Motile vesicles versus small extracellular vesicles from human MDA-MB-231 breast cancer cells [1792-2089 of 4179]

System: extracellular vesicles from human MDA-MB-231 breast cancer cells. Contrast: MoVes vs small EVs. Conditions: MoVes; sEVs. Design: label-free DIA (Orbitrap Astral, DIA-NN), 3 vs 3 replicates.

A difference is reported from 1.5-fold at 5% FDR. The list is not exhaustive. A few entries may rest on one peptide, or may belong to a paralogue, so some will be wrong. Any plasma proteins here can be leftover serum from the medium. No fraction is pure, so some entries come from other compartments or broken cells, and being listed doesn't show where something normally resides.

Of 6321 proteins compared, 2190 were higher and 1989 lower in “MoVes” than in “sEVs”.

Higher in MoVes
TARS2: 9.6×, 3/3 agree, q=1e-08; ALDH1B1: 9.6×, 3/3 agree, q=9e-09; ERGIC3: 9.6×, 3/3 agree, q=2e-08; ASAH1: 9.5×, 3/3 agree, q=4e-08; RPIA: 9.5×, 3/3 agree, q=0.0004; FXYD5: 9.5×, 3/3 agree, q=8e-05; HSD17B11: 9.5×, 3/3 agree, q=3e-08; ZDHHC6: 9.4×, 3/3 agree, q=1e-07; PCYOX1L: 9.4×, 3/3 agree, q=2e-07; NAXE: 9.4×, 3/3 agree, q=3e-07; TMED2: 9.4×, 3/3 agree, q=8e-07; NDUFB6: 9.3×, 3/3 agree, q=0.0006; DHRS4: 9.3×, 3/3 agree, q=5e-07; GET1: 9.2×, 3/3 agree, q=8e-06; THNSL1: 9.2×, 3/3 agree, q=1e-07; BCAP29: 9.2×, 3/3 agree, q=2e-07; GTPBP6: 9.2×, 3/3 agree, q=9e-06; CNIH4: 9.1×, 3/3 agree, q=3e-06; STX18: 9.1×, 3/3 agree, q=4e-07; KIAA2013: 9.1×, 3/3 agree, q=5e-08; PRRC2A: 9×, 3/3 agree, q=0.001; ACSS1: 9×, 3/3 agree, q=6e-05; SIRT3: 9×, 3/3 agree, q=9e-06; TBXAS1: 9×, 3/3 agree, q=0.02; TMEM39B: 8.9×, 3/3 agree, q=4e-05; RETREG2: 8.9×, 3/3 agree, q=2e-07.
PEX13: 8.9×, 3/3 agree, q=0.005; RPUSD3: 8.9×, 3/3 agree, q=9e-06; CYP20A1: 8.9×, 3/3 agree, q=7e-07; ACOT1: 8.9×, 3/3 agree, q=9e-09; PGS1: 8.8×, 3/3 agree, q=7e-07; TMED9: 8.8×, 3/3 agree, q=3e-08; FUT8: 8.8×, 3/3 agree, q=2e-08; RACGAP1: 8.8×, 3/3 agree, q=1e-08; PDK1: 8.8×, 3/3 agree, q=6e-08; NLN: 8.8×, 3/3 agree, q=2e-07; ISOC2: 8.7×, 3/3 agree, q=5e-08; IDH2: 8.7×, 3/3 agree, q=7e-08; TRMU: 8.7×, 3/3 agree, q=1e-06; SYNGR1: 8.7×, 3/3 agree, q=8e-08; TMEM109: 8.7×, 3/3 agree, q=4e-09; EPHX4: 8.7×, 3/3 agree, q=1e-05; RER1: 8.6×, 3/3 agree, q=3e-08; RHBDD2: 8.6×, 3/3 agree, q=3e-05; ODR4: 8.6×, 3/3 agree, q=3e-06; MTARC2: 8.5×, 3/3 agree, q=6e-05; DCXR: 8.5×, 3/3 agree, q=5e-07; HDHD5: 8.4×, 3/3 agree, q=5e-08; SURF4: 8.4×, 3/3 agree, q=1e-07; TOR1AIP2: 8.4×, 3/3 agree, q=0.008; TRMT2B: 8.4×, 3/3 agree, q=0.0004; ME2: 8.4×, 3/3 agree, q=2e-08.
TMEM35B: 8.4×, 3/3 agree, q=2e-06; SACM1L: 8.4×, 3/3 agree, q=8e-09; TOR1A: 8.3×, 3/3 agree, q=5e-08; AFG1L: 8.3×, 3/3 agree, q=8e-05; AUH: 8.3×, 3/3 agree, q=7e-06; NUDT6: 8.3×, 3/3 agree, q=0.01; AAAS: 8.2×, 3/3 agree, q=7e-07; GALNT3: 8.2×, 3/3 agree, q=4e-07; GPR180: 8.2×, 3/3 agree, q=0.001; ALG5: 8.1×, 3/3 agree, q=7e-08; ERP44: 8.1×, 3/3 agree, q=5e-09; TMUB2: 8.1×, 3/3 agree, q=5e-06; BRI3BP: 8.1×, 3/3 agree, q=2e-07; ASPH: 8.1×, 3/3 agree, q=3e-08; TMED4: 8.1×, 3/3 agree, q=3e-08; MLYCD: 8×, 3/3 agree, q=0.0003; EI24: 8×, 3/3 agree, q=2e-07; TMED10: 7.9×, 3/3 agree, q=5e-09; MIPEP: 7.9×, 3/3 agree, q=9e-08; PTRH1: 7.9×, 3/3 agree, q=6e-06; PRDX5: 7.8×, 3/3 agree, q=2e-08; CCDC134: 7.8×, 3/3 agree, q=0.0001; DHRS1: 7.8×, 3/3 agree, q=4e-06; GALNT7: 7.8×, 3/3 agree, q=1e-07; TOP3A: 7.8×, 3/3 agree, q=9e-07; ABHD16A: 7.8×, 3/3 agree, q=5e-05.
SCAP: 7.7×, 3/3 agree, q=2e-06; TMX2: 7.7×, 3/3 agree, q=2e-06; SHMT2: 7.7×, 3/3 agree, q=6e-08; BCAT2: 7.7×, 3/3 agree, q=1e-08; ACADS: 7.7×, 3/3 agree, q=1e-06; YBEY: 7.6×, 3/3 agree, q=6e-06; ILVBL: 7.6×, 3/3 agree, q=6e-08; RARS2: 7.5×, 3/3 agree, q=2e-07; B3GALT6: 7.5×, 3/3 agree, q=8e-07; LEMD3: 7.5×, 3/3 agree, q=1e-05; CLPP: 7.5×, 3/3 agree, q=9e-08; ATAD1: 7.5×, 3/3 agree, q=0.0005; SLC27A4: 7.4×, 3/3 agree, q=6e-07; REXO2: 7.4×, 3/3 agree, q=2e-08; CYB5R3: 7.4×, 3/3 agree, q=1e-08; ERGIC2: 7.4×, 3/3 agree, q=1e-06; ACTN1: 7.4×, 3/3 agree, q=2e-08; SLC30A7: 7.3×, 3/3 agree, q=3e-07; SPATA20: 7.3×, 3/3 agree, q=2e-05; AK4: 7.3×, 3/3 agree, q=1e-08; ARV1: 7.3×, 3/3 agree, q=0.02; GPR89A: 7.3×, 3/3 agree, q=1e-06; KIF14: 7.2×, 3/3 agree, q=5e-08; EHHADH: 7.2×, 3/3 agree, q=1e-05; CST2: 7.2×, 3/3 agree, q=0.0003; AGPAT1: 7.2×, 3/3 agree, q=2e-08.
PUS1: 7.2×, 3/3 agree, q=6e-08; CARS2: 7.2×, 3/3 agree, q=5e-08; EARS2: 7.1×, 3/3 agree, q=2e-08; CYP2S1: 7.1×, 3/3 agree, q=0.002; GOLT1B: 7.1×, 3/3 agree, q=1e-05; PUSL1: 7.1×, 3/3 agree, q=0.0005; RETSAT: 7.1×, 3/3 agree, q=2e-06; SGPP1: 7.1×, 3/3 agree, q=8e-07; HIC2: 7.1×, 3/3 agree, q=1e-07; MYL6: 7.1×, 3/3 agree, q=2e-08; PMPCA: 7.1×, 3/3 agree, q=6e-08; LPCAT1: 7×, 3/3 agree, q=1e-06; COQ4: 7×, 3/3 agree, q=0.007; SELENOK: 7×, 3/3 agree, q=0.0004; MTX3: 7×, 3/3 agree, q=2e-06; MACROD1: 6.9×, 3/3 agree, q=4e-07; TMPPE: 6.9×, 3/3 agree, q=3e-05; GLIPR1: 6.8×, 3/3 agree, q=2e-06; FAM3C: 6.8×, 3/3 agree, q=9e-09; PLS3: 6.8×, 3/3 agree, q=3e-09; MEST: 6.8×, 3/3 agree, q=8e-07; PDIA5: 6.8×, 3/3 agree, q=2e-06; ICAM2: 6.8×, 3/3 agree, q=2e-07; ITPRIP: 6.8×, 3/3 agree, q=0.0004; SLIT1: 6.8×, 3/3 agree, q=4e-08; KIF4A: 6.8×, 3/3 agree, q=4e-07.
GALNT4: 6.7×, 3/3 agree, q=4e-07; FRRS1: 6.7×, 3/3 agree, q=2e-07; MTG2: 6.7×, 3/3 agree, q=0.0008; CRAT: 6.7×, 3/3 agree, q=2e-08; FASTKD3: 6.7×, 3/3 agree, q=0.008; NSDHL: 6.7×, 3/3 agree, q=5e-08; TOR4A: 6.6×, 3/3 agree, q=2e-07; LARS2: 6.6×, 3/3 agree, q=2e-08; ACSS3: 6.6×, 3/3 agree, q=6e-07; HAGH: 6.5×, 3/3 agree, q=3e-07; SCCPDH: 6.5×, 3/3 agree, q=4e-08; EXTL3: 6.5×, 3/3 agree, q=1e-05; GANAB: 6.5×, 3/3 agree, q=4e-08; MINPP1: 6.5×, 3/3 agree, q=8e-07; B2M: 6.5×, 3/3 agree, q=6e-07; GPT2: 6.4×, 3/3 agree, q=0.0002; C8orf82: 6.4×, 3/3 agree, q=1e-06; GPAT3: 6.4×, 3/3 agree, q=1e-06; MYL12B: 6.4×, 3/3 agree, q=4e-08.

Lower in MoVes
CBX3: 2.9×, 3/3 agree, q=0.0002; PCYT2: 2.9×, 3/3 agree, q=4e-06; THOC5: 2.9×, 3/3 agree, q=0.009; TOM1: 2.9×, 3/3 agree, q=1e-05; SEMA3B: 2.9×, 2/2 agree, q=0.002; RNF149: 2.9×, 3/3 agree, q=1e-07; CRNKL1: 2.9×, 3/3 agree, q=0.0001; NACC1: 2.9×, 3/3 agree, q=0.001; CERK: 2.9×, 3/3 agree, q=2e-06; PAPOLA: 2.9×, 3/3 agree, q=5e-05; DIP2A: 2.9×, 3/3 agree, q=2e-05; AKT1S1: 2.9×, 3/3 agree, q=0.01.
SNRPD2: 2.9×, 3/3 agree, q=1e-06; MLF2: 2.9×, 2/2 agree, q=0.005; HAUS3: 2.9×, 2/2 agree, q=0.003; WRNIP1: 2.9×, 3/3 agree, q=0.0002; TMC7: 2.9×, 3/3 agree, q=0.0003; PSMC3: 2.9×, 3/3 agree, q=2e-07; MORC3: 2.9×, 2/2 agree, q=0.001; FARSB: 2.9×, 3/3 agree, q=6e-06; ALPP: 2.9×, 3/3 agree, q=0.0002; IFI16: 2.9×, 3/3 agree, q=1e-05; LHFPL2: 2.8×, 3/3 agree, q=0.001; NCAPH: 2.8×, 3/3 agree, q=5e-06.
PNN: 2.8×, 3/3 agree, q=0.003; RBM14: 2.8×, 3/3 agree, q=0.0002; MED30: 2.8×, 3/3 agree, q=0.0004; ABI2: 2.8×, 3/3 agree, q=0.0004; TP53: 2.8×, 3/3 agree, q=0.0003; POLR1C: 2.8×, 3/3 agree, q=6e-06; FBL: 2.8×, 3/3 agree, q=3e-05; CTNNBL1: 2.8×, 3/3 agree, q=4e-05; GATAD2A: 2.8×, 3/3 agree, q=0.02; IFNGR1: 2.8×, 3/3 agree, q=4e-05; DDX47: 2.8×, 3/3 agree, q=4e-05; VPS16: 2.8×, 3/3 agree, q=1e-05.
RMC1: 2.8×, 3/3 agree, q=0.0002; RFX1: 2.8×, 3/3 agree, q=0.03; VPS36: 2.8×, 3/3 agree, q=3e-05; NOB1: 2.8×, 3/3 agree, q=0.02; FTSJ1: 2.8×, 3/3 agree, q=0.0001; SUSD6: 2.8×, 3/3 agree, q=3e-05; BAIAP2L1: 2.8×, 3/3 agree, q=8e-05; UTP15: 2.8×, 3/3 agree, q=0.001; BRIX1: 2.8×, 3/3 agree, q=9e-05; DCPS: 2.8×, 3/3 agree, q=0.002; PLEKHN1: 2.8×, 2/2 agree, q=0.004; TRRAP: 2.8×, 3/3 agree, q=0.0002.
RABL3: 2.8×, 3/3 agree, q=0.0004; CHD1: 2.8×, 3/3 agree, q=0.0008; APRT: 2.8×, 3/3 agree, q=9e-08; GNE: 2.8×, 3/3 agree, q=9e-06; LARP4B: 2.8×, 3/3 agree, q=8e-06; DYNC2H1: 2.8×, 3/3 agree, q=0.0004; GMPPA: 2.8×, 3/3 agree, q=2e-06; PMAIP1: 2.8×, 3/3 agree, q=5e-05; LARP6: 2.8×, 3/3 agree, q=0.01; HGS: 2.8×, 3/3 agree, q=1e-06; FGFRL1: 2.8×, 2/2 agree, q=0.005; PARVB: 2.8×, 3/3 agree, q=0.0001.
RPL34: 2.8×, 3/3 agree, q=2e-07; VPS18: 2.8×, 3/3 agree, q=1e-05; BAG3: 2.8×, 3/3 agree, q=1e-06; PSMC1: 2.8×, 3/3 agree, q=4e-07; CD82: 2.8×, 3/3 agree, q=2e-06; CLN3: 2.8×, 3/3 agree, q=0.0001; ZDHHC13: 2.8×, 3/3 agree, q=5e-07; PTPRB: 2.8×, 3/3 agree, q=0.008; DCAF11: 2.8×, 2/2 agree, q=0.009; RAB5B: 2.7×, 3/3 agree, q=1e-05; WDFY1: 2.7×, 3/3 agree, q=6e-06; APOE: 2.7×, 3/3 agree, q=2e-06.
TSR1: 2.7×, 3/3 agree, q=5e-06; DIMT1: 2.7×, 3/3 agree, q=3e-05; LUC7L: 2.7×, 3/3 agree, q=0.001; AJUBA: 2.7×, 3/3 agree, q=0.0005; SLC4A1AP: 2.7×, 3/3 agree, q=0.001; STXBP1: 2.7×, 3/3 agree, q=2e-06; MINK1: 2.7×, 3/3 agree, q=0.0004; KNTC1: 2.7×, 3/3 agree, q=7e-07; RPL27: 2.7×, 3/3 agree, q=4e-06; STAG2: 2.7×, 3/3 agree, q=0.001; ULBP3: 2.7×, 3/3 agree, q=0.0006; CTNS: 2.7×, 3/3 agree, q=0.002.
RHOD: 2.7×, 3/3 agree, q=4e-05; STAM2: 2.7×, 3/3 agree, q=1e-05; SEC16A: 2.7×, 3/3 agree, q=2e-06; CRBN: 2.7×, 3/3 agree, q=1e-05; TGFBR1: 2.7×, 3/3 agree, q=5e-07; SF1: 2.7×, 3/3 agree, q=0.0003; SEMA4D: 2.7×, 2/2 agree, q=0.007; HELZ2: 2.7×, 3/3 agree, q=0.0004; ACIN1: 2.7×, 3/3 agree, q=0.0006; CHMP2A: 2.7×, 3/3 agree, q=3e-07; POLD1: 2.7×, 3/3 agree, q=0.0001; PDCD4: 2.7×, 3/3 agree, q=6e-05.
CDK19: 2.7×, 2/2 agree, q=0.01; STAM: 2.7×, 3/3 agree, q=3e-06; RBPJ: 2.7×, 2/2 agree, q=0.01; KDM2A: 2.7×, 3/3 agree, q=0.007; CDC45: 2.7×, 3/3 agree, q=0.03; NIP7: 2.7×, 3/3 agree, q=0.0002; FAM20C: 2.7×, 3/3 agree, q=0.003; C1QTNF3: 2.7×, 3/3 agree, q=0.0001; GOLGA5: 2.7×, 3/3 agree, q=7e-05; TSPAN3: 2.7×, 3/3 agree, q=1e-05; PPIE: 2.7×, 3/3 agree, q=7e-05; HDGF: 2.7×, 3/3 agree, q=0.0001.
RPS8: 2.7×, 3/3 agree, q=2e-07; PCDH1: 2.7×, 2/2 agree, q=0.002; SLC15A3: 2.7×, 3/3 agree, q=0.003; CMIP: 2.7×, 3/3 agree, q=3e-06; TTL: 2.7×, 3/3 agree, q=5e-05; DOK1: 2.7×, 3/3 agree, q=0.0001; VPS25: 2.7×, 3/3 agree, q=5e-06; USP8: 2.7×, 3/3 agree, q=5e-06; TNFRSF21: 2.7×, 3/3 agree, q=4e-06; PLEKHF1: 2.7×, 3/3 agree, q=1e-05; PRPF6: 2.7×, 3/3 agree, q=4e-05; ANAPC1: 2.7×, 3/3 agree, q=6e-06.
YBX3: 2.7×, 3/3 agree, q=2e-06; POLR2C: 2.7×, 3/3 agree, q=0.0001; SMN1: 2.7×, 3/3 agree, q=5e-06; PTPRG: 2.7×, 3/3 agree, q=5e-06; OARD1: 2.7×, 3/3 agree, q=0.0002; ITPK1: 2.6×, 3/3 agree, q=0.0008; TEP1: 2.6×, 3/3 agree, q=0.001; FLOT1: 2.6×, 3/3 agree, q=4e-07; ARL8A: 2.6×, 3/3 agree, q=1e-05; PSMD14: 2.6×, 3/3 agree, q=1e-05; TDP2: 2.6×, 3/3 agree, q=0.005; ADAR: 2.6×, 3/3 agree, q=0.004.
HNRNPA3: 2.6×, 3/3 agree, q=2e-05; NAA10: 2.6×, 3/3 agree, q=6e-06; SERPINE2: 2.6×, 3/3 agree, q=8e-06; SRP72: 2.6×, 3/3 agree, q=2e-06; TMEM106B: 2.6×, 3/3 agree, q=6e-06; SMG8: 2.6×, 3/3 agree, q=3e-05; CSNK1G3: 2.6×, 3/3 agree, q=2e-07; CPSF4: 2.6×, 2/2 agree, q=0.0007; UBL3: 2.6×, 3/3 agree, q=3e-06; GPRC5A: 2.6×, 3/3 agree, q=3e-06; SVIP: 2.6×, 3/3 agree, q=1e-05; LRP10: 2.6×, 3/3 agree, q=3e-05.
CDON: 2.6×, 3/3 agree, q=0.007; CENPM: 2.6×, 3/3 agree, q=0.002; VPS11: 2.6×, 3/3 agree, q=6e-06; SELENBP1: 2.6×, 3/3 agree, q=6e-05; C2: 2.6×, 2/2 agree, q=0.02.